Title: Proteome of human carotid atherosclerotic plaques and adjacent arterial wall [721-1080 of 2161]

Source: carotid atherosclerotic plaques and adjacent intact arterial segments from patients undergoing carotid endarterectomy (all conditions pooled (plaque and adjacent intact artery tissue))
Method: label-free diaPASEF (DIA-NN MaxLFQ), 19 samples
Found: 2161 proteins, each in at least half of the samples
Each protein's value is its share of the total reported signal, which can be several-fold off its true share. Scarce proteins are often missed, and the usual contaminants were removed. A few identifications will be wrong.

rank	gene	name	amount (ppm)	found_in
721	AFM	Afamin	170	18/19
722	NONO	Non-POU domain-containing octamer-binding protein	170	19/19
723	SEPTIN8	Septin-8	170	18/19
724	STAT1	Signal transducer and activator of transcription 1-alpha/beta	170	19/19
725	S100A13	Protein S100-A13	170	18/19
726	GPX1	Glutathione peroxidase 1	170	19/19
727	ATP1B1	Sodium/potassium-transporting ATPase subunit beta-1	170	19/19
728	APOL1	Apolipoprotein L1	170	19/19
729	TIMP1	Metalloproteinase inhibitor 1	170	19/19
730	MTHFD1	C-1-tetrahydrofolate synthase, cytoplasmic	160	19/19
731	ACLY	ATP-citrate synthase	160	19/19
732	PEA15	Astrocytic phosphoprotein PEA-15	160	19/19
733	GAA	Lysosomal alpha-glucosidase	160	19/19
734	PSMC3	26S proteasome regulatory subunit 6A	160	19/19
735	RPSA	Small ribosomal subunit protein uS2	160	19/19
736	CFL2	Cofilin-2	160	19/19
737	GALM	Galactose mutarotase	160	19/19
738	PLD3	5'-3' exonuclease PLD3	160	19/19
739	RAB1B	Ras-related protein Rab-1B	160	19/19
740	PPT1	Palmitoyl-protein thioesterase 1	160	19/19
741	TMED10	Transmembrane emp24 domain-containing protein 10	160	19/19
742	NOL3	Nucleolar protein 3	160	19/19
743	LMNB2	Lamin-B2	160	19/19
744	NNMT	Nicotinamide N-methyltransferase	160	19/19
745	ARPC3	Actin-related protein 2/3 complex subunit 3	160	19/19
746	SND1	Staphylococcal nuclease domain-containing protein 1	160	19/19
747	EIF2S1	Eukaryotic translation initiation factor 2 subunit 1	160	18/19
748	ALDOC	Fructose-bisphosphate aldolase C	160	19/19
749	VPS29	Vacuolar protein sorting-associated protein 29	160	18/19
750	CACNA2D1	Voltage-dependent calcium channel subunit alpha-2/delta-1	160	19/19
751	XRCC5	X-ray repair cross-complementing protein 5	160	19/19
752	APMAP	Adipocyte plasma membrane-associated protein	160	19/19
753	RPN1	Dolichyl-diphosphooligosaccharide--protein glycosyltransferase subunit 1	160	19/19
754	HINT1	Adenosine 5'-monophosphoramidase HINT1	160	19/19
755	ERO1A	ERO1-like protein alpha	160	18/19
756	ANPEP	Aminopeptidase N	160	19/19
757	NAMPT	Nicotinamide phosphoribosyltransferase	160	19/19
758	NIBAN2	Protein Niban 2	160	18/19
759	RPS12	Small ribosomal subunit protein eS12	150	19/19
760	HDGF	Hepatoma-derived growth factor	150	17/19
761	FUBP1	Far upstream element-binding protein 1	150	18/19
762	NANS	N-acetylneuraminate-9-phosphate synthase	150	19/19
763	PYCARD	Apoptosis-associated speck-like protein containing a CARD	150	18/19
764	HNRNPAB	Heterogeneous nuclear ribonucleoprotein A/B	150	19/19
765	AKAP12	A-kinase anchor protein 12	150	18/19
766	MGLL	Monoglyceride lipase	150	18/19
767	ATP1A1	Sodium/potassium-transporting ATPase subunit alpha-1	150	19/19
768	RPS6KA3	Ribosomal protein S6 kinase alpha-3	150	18/19
769	ITIH3	Inter-alpha-trypsin inhibitor heavy chain H3	150	19/19
770	ADSS2	Adenylosuccinate synthetase isozyme 2	150	19/19
771	EIF6	Eukaryotic translation initiation factor 6	150	18/19
772	TUBB4A/TUBB4B	Tubulin beta-4A chain	150	18/19
773	SNCG	Gamma-synuclein	150	19/19
774	IMPDH2	Inosine-5'-monophosphate dehydrogenase 2	150	19/19
775	HMGB1	High mobility group protein B1	150	18/19
776	MAP2K1	Dual specificity mitogen-activated protein kinase kinase 1	150	18/19
777	HSP90AB2P	Putative heat shock protein HSP 90-beta 2	150	14/19
778	SARS1	Serine--tRNA ligase, cytoplasmic	150	19/19
779	CAP2	Adenylyl cyclase-associated protein 2	150	19/19
780	COMP	Cartilage oligomeric matrix protein	150	17/19
781	MYL1	Myosin light chain 1/3, skeletal muscle isoform	150	16/19
782	TRIP6	Thyroid receptor-interacting protein 6	150	16/19
783	APRT	Adenine phosphoribosyltransferase	150	19/19
784	PSMA1	Proteasome subunit alpha type-1	150	19/19
785	SAA4	Serum amyloid A-4 protein	150	19/19
786	F12	Coagulation factor XII	150	18/19
787	STX12	Syntaxin-12	150	18/19
788	RTRAF	RNA transcription, translation and transport factor protein	150	18/19
789	IGKV1-17	Immunoglobulin kappa variable 1-17	150	19/19
790	CPNE3	Copine-3	150	19/19
791	ADGRE5	Adhesion G protein-coupled receptor E5	150	19/19
792	ATP2B1/ATP2B4/ATP2B3	Plasma membrane calcium-transporting ATPase 1	150	19/19
793	AARS1	Alanine--tRNA ligase, cytoplasmic	150	19/19
794	SEPTIN7	Septin-7	150	19/19
795	C4BPB	C4b-binding protein beta chain	150	15/19
796	RAB2A	Ras-related protein Rab-2A	150	19/19
797	RAB21	Ras-related protein Rab-21	150	19/19
798	IGFBP6	Insulin-like growth factor-binding protein 6	150	19/19
799	HNRNPA3	Heterogeneous nuclear ribonucleoprotein A3	140	19/19
800	CAB39	Calcium-binding protein 39	140	18/19
801	ARCN1	Coatomer subunit delta	140	19/19
802	UFD1	Ubiquitin recognition factor in ER-associated degradation protein 1	140	16/19
803	PRKAR2A	cAMP-dependent protein kinase type II-alpha regulatory subunit	140	19/19
804	NPC2	NPC intracellular cholesterol transporter 2	140	18/19
805	NSF	Vesicle-fusing ATPase	140	18/19
806	MZB1	Marginal zone B- and B1-cell-specific protein	140	15/19
807	C8A	Complement component C8 alpha chain	140	19/19
808	MMP9	Matrix metalloproteinase-9	140	18/19
809	RAB6A	Ras-related protein Rab-6A	140	19/19
810	HBG1/HBG2	Hemoglobin subunit gamma-1	140	18/19
811	FLII	Protein flightless-1 homolog	140	19/19
812	ACSL1	Long-chain-fatty-acid--CoA ligase 1	140	17/19
813	S100A6	Protein S100-A6	140	19/19
814	RPS19	Small ribosomal subunit protein eS19	140	18/19
815	GLOD4	Glyoxalase domain-containing protein 4	140	18/19
816	PDP1	[Pyruvate dehydrogenase [acetyl-transferring]]-phosphatase 1, mitochondrial	140	19/19
817	ITLN1	Intelectin-1	140	17/19
818	HGS	Hepatocyte growth factor-regulated tyrosine kinase substrate	140	18/19
819	IGKV2D-24/IGKV2-24	Probable non-functional immunoglobulin kappa variable 2D-24	140	17/19
820	ANTXR1	Anthrax toxin receptor 1	140	19/19
821	MAT2A	S-adenosylmethionine synthase isoform type-2	140	19/19
822	HAAO	3-hydroxyanthranilate 3,4-dioxygenase	140	19/19
823	NID1	Nidogen-1	140	19/19
824	GRHPR	Glyoxylate reductase/hydroxypyruvate reductase	140	19/19
825	IDH3A	Isocitrate dehydrogenase [NAD] subunit alpha, mitochondrial	140	19/19
826	IGFBP5	Insulin-like growth factor-binding protein 5	140	19/19
827	GLO1	Lactoylglutathione lyase	140	19/19
828	APP	Amyloid-beta precursor protein	140	18/19
829	CXCL12	Stromal cell-derived factor 1	140	19/19
830	GUK1	Guanylate kinase	140	16/19
831	RPLP0	Large ribosomal subunit protein uL10	140	18/19
832	SEPTIN11	Septin-11	140	19/19
833	RRAS	Ras-related protein R-Ras	140	19/19
834	MAMDC2	MAM domain-containing protein 2	140	18/19
835	IMPA1	Inositol monophosphatase 1	140	19/19
836	IGLV3-10	Immunoglobulin lambda variable 3-10	140	19/19
837	PABPC1/PABPC3	Polyadenylate-binding protein 1	140	19/19
838	HEBP1	Heme-binding protein 1	140	19/19
839	PPP1R12A	Protein phosphatase 1 regulatory subunit 12A	140	18/19
840	PLP2	Proteolipid protein 2	130	19/19
841	SSB	Lupus La protein	130	19/19
842	RAN	GTP-binding nuclear protein Ran	130	19/19
843	SPR	Sepiapterin reductase	130	19/19
844	GLRX	Glutaredoxin-1	130	19/19
845	SNX18	Sorting nexin-18	130	17/19
846	PDXK	Pyridoxal kinase	130	18/19
847	CFHR2	Complement factor H-related protein 2	130	17/19
848	HNRNPU	Heterogeneous nuclear ribonucleoprotein U	130	19/19
849	MAP1B	Microtubule-associated protein 1B	130	19/19
850	TMT1A	Thiol S-methyltransferase TMT1A	130	18/19
851	MYO1D	Unconventional myosin-Id	130	19/19
852	AKR1C3	Aldo-keto reductase family 1 member C3	130	18/19
853	PDCD6	Programmed cell death protein 6	130	18/19
854	UBA7	Ubiquitin-like modifier-activating enzyme 7	130	19/19
855	PURA	Transcriptional activator protein Pur-alpha	130	19/19
856	SNRPE	Small nuclear ribonucleoprotein E	130	19/19
857	VPS26A	Vacuolar protein sorting-associated protein 26A	130	18/19
858	APEX1	DNA repair nuclease/redox regulator APEX1	130	18/19
859	RAB7A	Ras-related protein Rab-7a	130	19/19
860	RPL10A	Large ribosomal subunit protein uL1	130	16/19
861	MRC1	Macrophage mannose receptor 1	130	18/19
862	HSD17B10	3-hydroxyacyl-CoA dehydrogenase type-2	130	19/19
863	PCK2	Phosphoenolpyruvate carboxykinase [GTP], mitochondrial	130	18/19
864	RARS1	Arginine--tRNA ligase, cytoplasmic	130	18/19
865	STAT3	Signal transducer and activator of transcription 3	130	19/19
866	EIF4A2	Eukaryotic initiation factor 4A-II	130	19/19
867	DARS1	Aspartate--tRNA ligase, cytoplasmic	130	19/19
868	HSPA2	Heat shock-related 70 kDa protein 2	130	19/19
869	PGRMC2	Membrane-associated progesterone receptor component 2	130	19/19
870	NAAA	N-acylethanolamine-hydrolyzing acid amidase	130	19/19
871	SLC25A5/SLC25A6	ADP/ATP translocase 2	130	18/19
872	HIBADH	3-hydroxyisobutyrate dehydrogenase, mitochondrial	130	18/19
873	UAP1	UDP-N-acetylhexosamine pyrophosphorylase	130	19/19
874	STOM	Stomatin	130	19/19
875	RCN3	Reticulocalbin-3	130	19/19
876	SPTB	Spectrin beta chain, erythrocytic	130	19/19
877	NUTF2	Nuclear transport factor 2	130	18/19
878	SPARCL1	SPARC-like protein 1	130	18/19
879	FH	Fumarate hydratase, mitochondrial	130	19/19
880	NSFL1C	NSFL1 cofactor p47	130	19/19
881	PDGFRB	Platelet-derived growth factor receptor beta	130	19/19
882	MESD	LRP chaperone MESD	120	17/19
883	MYL12B/MYL12A	Myosin regulatory light chain 12B	120	16/19
884	MTMR6	Phosphatidylinositol-3,5-bisphosphate 3-phosphatase MTMR6	120	10/19
885	EIF5	Eukaryotic translation initiation factor 5	120	19/19
886	FAP	Prolyl endopeptidase FAP	120	18/19
887	PPA1	Inorganic pyrophosphatase	120	18/19
888	EPS15L1	Epidermal growth factor receptor substrate 15-like 1	120	18/19
889	TOR1AIP1	Torsin-1A-interacting protein 1	120	19/19
890	DNM2	Dynamin-2	120	19/19
891	OAT	Ornithine aminotransferase, mitochondrial	120	19/19
892	NEXN	Nexilin	120	18/19
893	TWF2	Twinfilin-2	120	19/19
894	DYNLRB1	Dynein light chain roadblock-type 1	120	18/19
895	PPP1R14A	Protein phosphatase 1 regulatory subunit 14A	120	18/19
896	COMT	Catechol O-methyltransferase	120	18/19
897	TMEM43	Transmembrane protein 43	120	19/19
898	LRRC32	Transforming growth factor beta activator LRRC32	120	16/19
899	SEC31A	Protein transport protein Sec31A	120	19/19
900	ILF3	Interleukin enhancer-binding factor 3	120	19/19
901	ATL2	Atlastin-2	120	14/19
902	FHL2	Four and a half LIM domains protein 2	120	17/19
903	NIT2	Omega-amidase NIT2	120	19/19
904	PGLS	6-phosphogluconolactonase	120	19/19
905	EPB41L2	Band 4.1-like protein 2	120	15/19
906	HAGH	Hydroxyacylglutathione hydrolase, mitochondrial	120	19/19
907	HSDL2	Hydroxysteroid dehydrogenase-like protein 2	120	19/19
908	DCTN1	Dynactin subunit 1	120	19/19
909	ECH1	Delta(3,5)-Delta(2,4)-dienoyl-CoA isomerase, mitochondrial	120	19/19
910	SGTA	Small glutamine-rich tetratricopeptide repeat-containing protein alpha	120	19/19
911	TIMP2	Metalloproteinase inhibitor 2	120	17/19
912	ARPC1A	Actin-related protein 2/3 complex subunit 1A	120	18/19
913	PCNP	PEST proteolytic signal-containing nuclear protein	120	19/19
914	AGRN	Agrin	120	19/19
915	TANGO2	Transport and Golgi organization protein 2 homolog	120	19/19
916	SSBP1	Single-stranded DNA-binding protein, mitochondrial	120	19/19
917	UTRN	Utrophin	120	19/19
918	GPD1L	Glycerol-3-phosphate dehydrogenase 1-like protein	120	18/19
919	GNAI3	Guanine nucleotide-binding protein G(i) subunit alpha-3	120	18/19
920	NCL	Nucleolin	120	19/19
921	PLOD2	Procollagen-lysine,2-oxoglutarate 5-dioxygenase 2	120	19/19
922	CYFIP1	Cytoplasmic FMR1-interacting protein 1	120	17/19
923	IGKV3D-11/IGKV3-11	Immunoglobulin kappa variable 3D-11	120	14/19
924	STMN1	Stathmin	120	19/19
925	RAC2	Ras-related C3 botulinum toxin substrate 2	120	19/19
926	HNRNPM	Heterogeneous nuclear ribonucleoprotein M	120	18/19
927	SERPINE1	Plasminogen activator inhibitor 1	120	18/19
928	GCA	Grancalcin	120	19/19
929	AIP	AH receptor-interacting protein	120	19/19
930	MMP2	72 kDa type IV collagenase	120	19/19
931	SEC22B	Vesicle-trafficking protein SEC22b	120	18/19
932	NID2	Nidogen-2	120	19/19
933	ME1	NADP-dependent malic enzyme	120	18/19
934	F7	Coagulation factor VII	120	19/19
935	EIF4A1	Eukaryotic initiation factor 4A-I	120	19/19
936	LDB3	LIM domain-binding protein 3	120	15/19
937	CPNE2	Copine-2	120	15/19
938	NAGLU	Alpha-N-acetylglucosaminidase	120	18/19
939	LRBA	Lipopolysaccharide-responsive and beige-like anchor protein	120	10/19
940	TPSB2/TPSAB1	Tryptase beta-2	120	18/19
941	CCN3	CCN family member 3	120	16/19
942	ETFA	Electron transfer flavoprotein subunit alpha, mitochondrial	120	19/19
943	PPP1R7	Protein phosphatase 1 regulatory subunit 7	120	19/19
944	PSMB7	Proteasome subunit beta type-7	120	19/19
945	GPD2	Glycerol-3-phosphate dehydrogenase, mitochondrial	120	18/19
946	ATP5PO	ATP synthase peripheral stalk subunit OSCP, mitochondrial	120	19/19
947	DHX9	ATP-dependent RNA helicase A	120	19/19
948	ILF2	Interleukin enhancer-binding factor 2	110	18/19
949	CPN1	Carboxypeptidase N catalytic chain	110	15/19
950	GAS6	Growth arrest-specific protein 6	110	19/19
951	P4HA1	Prolyl 4-hydroxylase subunit alpha-1	110	19/19
952	GSTK1	Glutathione S-transferase kappa 1	110	19/19
953	NEDD8	Ubiquitin-like protein NEDD8	110	19/19
954	PITPNB	Phosphatidylinositol transfer protein beta isoform	110	18/19
955	NPLOC4	Nuclear protein localization protein 4 homolog	110	17/19
956	PDLIM2	PDZ and LIM domain protein 2	110	19/19
957	GOT2	Aspartate aminotransferase, mitochondrial	110	19/19
958	GSTM3	Glutathione S-transferase Mu 3	110	19/19
959	HDLBP	Vigilin	110	17/19
960	PSMD3	26S proteasome non-ATPase regulatory subunit 3	110	19/19
961	PSMC6	26S proteasome regulatory subunit 10B	110	19/19
962	TAPBP	Tapasin	110	13/19
963	HNRNPL	Heterogeneous nuclear ribonucleoprotein L	110	19/19
964	HUWE1	E3 ubiquitin-protein ligase HUWE1	110	17/19
965	PSMD11	26S proteasome non-ATPase regulatory subunit 11	110	19/19
966	TMPO	Lamina-associated polypeptide 2, isoform alpha	110	19/19
967	BLMH	Bleomycin hydrolase	110	19/19
968	AHNAK2	Protein AHNAK2	110	18/19
969	MPO	Myeloperoxidase	110	17/19
970	CSF1R	Macrophage colony-stimulating factor 1 receptor	110	19/19
971	COL3A1	Collagen alpha-1(III) chain	110	18/19
972	KHSRP	Far upstream element-binding protein 2	110	19/19
973	PPP2R2A	Serine/threonine-protein phosphatase 2A 55 kDa regulatory subunit B alpha isoform	110	18/19
974	H3-3A	Histone H3.3	110	19/19
975	ECM2	Extracellular matrix protein 2	110	19/19
976	PPIB	Peptidyl-prolyl cis-trans isomerase B	110	19/19
977	UBXN1	UBX domain-containing protein 1	110	16/19
978	BCAT1	Branched-chain-amino-acid aminotransferase, cytosolic	110	19/19
979	VAT1L	Synaptic vesicle membrane protein VAT-1 homolog-like	110	17/19
980	GLS	Glutaminase kidney isoform, mitochondrial	110	16/19
981	SCARB2	Lysosome membrane protein 2	110	19/19
982	LRRFIP1	Leucine-rich repeat flightless-interacting protein 1	110	18/19
983	SH3GLB1	Endophilin-B1	110	18/19
984	AP1M1	AP-1 complex subunit mu-1	110	18/19
985	HEXA	Beta-hexosaminidase subunit alpha	110	19/19
986	ALDH16A1	Aldehyde dehydrogenase family 16 member A1	110	19/19
987	SQOR	Sulfide:quinone oxidoreductase, mitochondrial	110	19/19
988	RPL5	Large ribosomal subunit protein uL18	110	19/19
989	SEPTIN9	Septin-9	110	19/19
990	ECHS1	Enoyl-CoA hydratase, mitochondrial	110	19/19
991	EIF4B	Eukaryotic translation initiation factor 4B	110	19/19
992	LSM2	U6 snRNA-associated Sm-like protein LSm2	110	18/19
993	ADSL	Adenylosuccinate lyase	110	18/19
994	TES	Testin	110	19/19
995	DPYSL4	Dihydropyrimidinase-related protein 4	110	13/19
996	CD74	HLA class II histocompatibility antigen gamma chain	110	18/19
997	CNPY2	Protein canopy homolog 2	110	19/19
998	AP2A1	AP-2 complex subunit alpha-1	110	15/19
999	CFHR5	Complement factor H-related protein 5	110	15/19
1000	RARRES2	Retinoic acid receptor responder protein 2	110	19/19
1001	GPLD1	Phosphatidylinositol-glycan-specific phospholipase D	110	18/19
1002	MECP2	Methyl-CpG-binding protein 2	110	18/19
1003	CKB	Creatine kinase B-type	110	18/19
1004	OTUB1	Ubiquitin thioesterase OTUB1	110	19/19
1005	SLC3A2	Amino acid transporter heavy chain SLC3A2	110	18/19
1006	ARAP1	Arf-GAP with Rho-GAP domain, ANK repeat and PH domain-containing protein 1	100	15/19
1007	S100A12	Protein S100-A12	100	18/19
1008	CPPED1	Serine/threonine-protein phosphatase CPPED1	100	18/19
1009	ITGAX	Integrin alpha-X	100	18/19
1010	PLIN2	Perilipin-2	100	18/19
1011	CAVIN2	Caveolae-associated protein 2	100	18/19
1012	PRG4	Proteoglycan 4	100	18/19
1013	CORO1B	Coronin-1B	100	19/19
1014	RRM2B	Ribonucleoside-diphosphate reductase subunit M2 B	100	19/19
1015	RPL11	Large ribosomal subunit protein uL5	100	18/19
1016	COPB1	Coatomer subunit beta	100	17/19
1017	GPC1	Glypican-1	100	19/19
1018	RACK1	Small ribosomal subunit protein RACK1	100	18/19
1019	HLA-C	HLA class I histocompatibility antigen, C alpha chain	100	12/19
1020	HNRNPH1/HNRNPH2	Heterogeneous nuclear ribonucleoprotein H	100	18/19
1021	TFRC	Transferrin receptor protein 1	100	19/19
1022	JUP	Junction plakoglobin	100	18/19
1023	F13B	Coagulation factor XIII B chain	100	19/19
1024	CDC37	Hsp90 co-chaperone Cdc37	100	16/19
1025	MXRA5	Matrix-remodeling-associated protein 5	100	18/19
1026	TNFRSF11B	Tumor necrosis factor receptor superfamily member 11B	100	18/19
1027	STRAP	Serine-threonine kinase receptor-associated protein	100	18/19
1028	FKBP2	Peptidyl-prolyl cis-trans isomerase FKBP2	100	19/19
1029	CCT6A	T-complex protein 1 subunit zeta	100	19/19
1030	PSMD6	26S proteasome non-ATPase regulatory subunit 6	100	18/19
1031	QDPR	Dihydropteridine reductase	100	19/19
1032	COPG1	Coatomer subunit gamma-1	100	19/19
1033	CTNNA1	Catenin alpha-1	100	19/19
1034	PRPS2/PRPS1	Ribose-phosphate pyrophosphokinase 2	100	19/19
1035	IGKV1-5	Immunoglobulin kappa variable 1-5	100	19/19
1036	PLOD3	Multifunctional procollagen lysine hydroxylase and glycosyltransferase LH3	100	18/19
1037	CRIP1	Cysteine-rich protein 1	100	18/19
1038	IL34	Interleukin-34	100	18/19
1039	SNX2	Sorting nexin-2	99	19/19
1040	TOLLIP	Toll-interacting protein	99	18/19
1041	CTSA	Lysosomal protective protein	99	18/19
1042	NQO1	NAD(P)H dehydrogenase [quinone] 1	99	17/19
1043	LAMB1	Laminin subunit beta-1	99	18/19
1044	PSMB5	Proteasome subunit beta type-5	99	19/19
1045	LSS	Lanosterol synthase	98	17/19
1046	PSMA4	Proteasome subunit alpha type-4	98	18/19
1047	GMPR2	GMP reductase 2	98	18/19
1048	PLEKHO2	Pleckstrin homology domain-containing family O member 2	98	18/19
1049	FTH1	Ferritin heavy chain	98	18/19
1050	LMAN1	Protein ERGIC-53	98	19/19
1051	AKR1C2	Aldo-keto reductase family 1 member C2	98	18/19
1052	ALDH9A1	4-trimethylaminobutyraldehyde dehydrogenase	98	19/19
1053	TBCB	Tubulin-folding cofactor B	98	18/19
1054	CRK	Adapter molecule crk	97	18/19
1055	KANK2	KN motif and ankyrin repeat domain-containing protein 2	97	16/19
1056	ME2	NAD-dependent malic enzyme, mitochondrial	97	19/19
1057	PSMD1	26S proteasome non-ATPase regulatory subunit 1	97	18/19
1058	IGFBP2	Insulin-like growth factor-binding protein 2	97	19/19
1059	PA2G4	Proliferation-associated protein 2G4	97	17/19
1060	COPS5	COP9 signalosome complex subunit 5	97	14/19
1061	NIPSNAP3A	Protein NipSnap homolog 3A	96	18/19
1062	ISOC1	Isochorismatase domain-containing protein 1	96	19/19
1063	NAPRT	Nicotinate phosphoribosyltransferase	96	19/19
1064	STOML2	Stomatin-like protein 2, mitochondrial	96	19/19
1065	NENF	Neudesin	96	17/19
1066	OXCT1	Succinyl-CoA:3-ketoacid coenzyme A transferase 1, mitochondrial	96	18/19
1067	DPT	Dermatopontin	96	19/19
1068	COPA	Coatomer subunit alpha	96	17/19
1069	EHD4	EH domain-containing protein 4	96	19/19
1070	HNRNPH3	Heterogeneous nuclear ribonucleoprotein H3	96	18/19
1071	ETFB	Electron transfer flavoprotein subunit beta	95	19/19
1072	RABL6	Rab-like protein 6	95	14/19
1073	SGCD	Delta-sarcoglycan	95	18/19
1074	TCP1	T-complex protein 1 subunit alpha	95	19/19
1075	RIC8A	Chaperone Ric-8A	95	18/19
1076	COPB2	Coatomer subunit beta'	95	18/19
1077	ENDOD1	Endonuclease domain-containing 1 protein	94	19/19
1078	RRBP1	Ribosome-binding protein 1	94	18/19
1079	PFKM	ATP-dependent 6-phosphofructokinase, muscle type	94	19/19
1080	NACA	Nascent polypeptide-associated complex subunit alpha, muscle-specific form	94	15/19